== Mitogen-activated protein kinase kinase kinase 21 (MAP3K21), Homo sapiens ==

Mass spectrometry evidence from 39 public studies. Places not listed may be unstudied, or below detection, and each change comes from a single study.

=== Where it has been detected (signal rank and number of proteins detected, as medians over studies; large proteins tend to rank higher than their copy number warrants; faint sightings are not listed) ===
HEK293 Flp-In cells | rank 3500 of 8400 (1 study)
SCaBER cells | rank 3700 of 5400 (1 study)
renal proximal tubular epithelial cells | rank 4500 of 7500 (1 study)
renal proximal tubular epithelial cells (Homo sapiens with BK polyomavirus) | rank 4600 of 7500 (1 study)
A-498 cells | rank 4900 of 7400 (1 study)
HEK293 cells | rank 4900 of 7300 (7 studies, 3700 to 5800)
LS180 cells | rank 6000 of 11000 (1 study)
HEK293T cells | rank 5300 of 7800 (5 studies, 3100 to 6900)
A549 cells | rank 5500 of 7900 (3 studies, 4600 to 6000)
HCT116 cells | rank 6700 of 11000 (1 study)
Mast97 cells | rank 6100 of 8700 (1 study)
1321N1 cells | rank 7000 of 11000 (1 study)
D283 Med cells | rank 6700 of 9600 (1 study)
Merkel cell carcinoma xenograft tumor (Homo sapiens with Mus musculus) | rank 7100 of 11000 (1 study)

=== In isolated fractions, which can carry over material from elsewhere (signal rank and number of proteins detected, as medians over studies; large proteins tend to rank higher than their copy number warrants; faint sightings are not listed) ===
angular gyrus, sarkosyl-insoluble fraction | rank 2200 of 7500 (1 study)

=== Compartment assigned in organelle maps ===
cytosol | NCI-H1975 cells, NCI-H727 cells

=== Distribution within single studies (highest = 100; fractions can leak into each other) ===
HCC1599 cells 100, HCC2157 cells 92, HCC1937 cells 53, MDA-MB-468 cells 47, down to BT-549 cells 26
fractions of HEK293T cells: REEP5-positive ER membrane vesicles 100, whole 60, microsomes 57

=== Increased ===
human A549-ACE2 cells | DZNep vs vehicle, SARS-CoV infected | quantified only in SARS-CoV DZNep (n=4)
human MHH-ES-1 Ewing sarcoma cells with doxycycline-inducible EWSR1-FLI1 shRNA | doxycycline-induced EWSR1-FLI1 knockdown vs untreated | 1.9× (n=3)

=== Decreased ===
human HEK293T cells | miR-34a vs negative control siRNA | 1.7× (n=5)
human HEK293T cells | abasic-modified miR-34a vs negative control siRNA | 1.6× (n=5)
human iPSC-derived cells carrying doxycycline-inducible NGN2, cultured feeder-free | day 7 of neuronal induction vs undifferentiated iPSCs | quantified only in iPSC (n=3)
human iPSC-derived cells carrying doxycycline-inducible NGN2, cultured feeder-free | day 14 of neuronal induction vs undifferentiated iPSCs | quantified only in iPSC (n=3)
human K562 leukemia cells | CDS2 knockout vs control sgRNA | 2.4× (n=4)
human MCF7 breast cancer cells | tamoxifen-resistant (TAMR) vs parental, both serum-starved and unstimulated | 2.2× (n=3)
human OCI-Ly8 diffuse large B cell lymphoma cells | DOT1L inhibitor plus EZH2 inhibitor vs DMSO | quantified only in DMSO (n=4)

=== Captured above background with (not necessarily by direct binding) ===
PhastID proximity-labeling streptavidin pull-downs from human A549 cells | wild-type KRAS PhastID pull-down vs no-bait control | quantified only in KRAS WT bait (n=3)
PhastID proximity-labeling streptavidin pull-downs from human A549 cells | KRAS G12C PhastID pull-down vs no-bait control | quantified only in KRAS G12C bait (n=3)
anti-Strep pull-downs from human HEK293 Flp-In T-REx cells inducibly expressing SH-tagged bait | SH-SZT2 pull-down (starved) vs SH-GFP pull-down | 8.5× (n=6)
anti-GFP pull-downs from human HEK293T cells transiently expressing GFP-fusion proteins | GFP-TRIB3 N-terminal deletion pull-down vs GFP alone | 9.1× (n=3)

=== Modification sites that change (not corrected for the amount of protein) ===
S514 phosphorylation (Q5TCX8): human HCT116 cells | Salmonella infection (30 min) vs uninfected | 2× higher (n=3)
S528 phosphorylation (Q5TCX8): human HaCaT cells | 10% serum (10 min) vs untreated | 68× lower (n=4)
S528 phosphorylation (Q5TCX8): human HCT116 cells | Salmonella infection (30 min) vs uninfected | 2.1× lower (n=3)
S528 phosphorylation (Q5TCX8): human HCT116 cells | Salmonella infection for 2 h vs 30 min | 1.6× higher (n=3)
S528 phosphorylation (Q5TCX8): human pluripotent stem cells differentiating into cerebral organoids | 4 days vs 0 min of differentiation | 1.5× lower (n=4)
T304 phosphorylation (Q5TCX8): human BL-2 Burkitt lymphoma cells | 30 min anti-IgM stimulation vs unstimulated, both with DMSO solvent | 2.1× higher (n=2)